## A0A287R153 (Uncharacterized protein) in Hordeum vulgare

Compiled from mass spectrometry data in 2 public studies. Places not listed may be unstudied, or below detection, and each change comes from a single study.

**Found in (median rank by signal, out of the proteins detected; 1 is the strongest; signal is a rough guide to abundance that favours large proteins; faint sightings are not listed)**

* root tip; rank 330 of 3900 (1 study)
* root; rank 890 of 1900 (1 study)
* shoot; rank 970 of 1800 (1 study)

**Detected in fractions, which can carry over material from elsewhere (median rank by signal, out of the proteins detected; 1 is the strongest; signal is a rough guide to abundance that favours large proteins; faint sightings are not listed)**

* root tip, chromosome-depleted fraction; rank 600 of 4200 (1 study)
* root tip, chromosomes; rank 620 of 3400 (1 study)